**Oryctolagus cuniculus ACO1, Cytoplasmic aconitate hydratase**

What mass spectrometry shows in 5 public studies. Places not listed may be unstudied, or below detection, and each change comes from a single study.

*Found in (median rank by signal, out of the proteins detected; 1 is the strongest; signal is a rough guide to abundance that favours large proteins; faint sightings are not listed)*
  liver (Oryctolagus cuniculus with Rabbit haemorrhagic disease virus) | no. 61 of 1200 (1 study)
  liver | no. 89 of 800 (3 studies, 30 to 90)
  heart left ventricle | no. 270 of 4300 (1 study)
  adipose-derived mesenchymal stem cells | no. 570 of 1800 (1 study)